## Protein ARV1 (Arv1) in Mus musculus

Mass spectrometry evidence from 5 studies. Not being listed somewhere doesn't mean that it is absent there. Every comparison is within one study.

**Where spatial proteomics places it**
- endoplasmic reticulum and golgi apparatus: E14TG2a cells

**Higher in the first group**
- LPS and IL-4 (24 h) vs naive, in CD19+ B cells sorted from lymph nodes of adult C57BL/6 mice: 1.6x (n=3)
- anti-CD40 (40 h) vs naive, in B cells purified from lymph nodes of adult C57BL/6 mice: quantified only in CD40 (n=3)
- wild-type C. rodentium-attached cells (6 dpi) vs uninfected, in EpCAM+ colonic epithelial cells sorted from distal colon of C57BL/6 mice: 1.4x (n=3)
- CYLD-deficient vs wild-type, day 3 of reprogramming, in mouse embryonic fibroblasts and early iPSC colonies during reprogramming with Yamanaka factors: 1.5x (n=3)
- CYLD-deficient vs wild-type, day 4 of reprogramming, in mouse embryonic fibroblasts and early iPSC colonies during reprogramming with Yamanaka factors: 1.8x (n=3)

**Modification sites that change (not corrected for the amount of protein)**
- S44 phosphorylation (Q9D0U9): ruxolitinib and EPO vs EPO alone, wild-type JAK2, in mouse Ba/F3 pro-B cells expressing JAK2: 2.1x lower (n=4)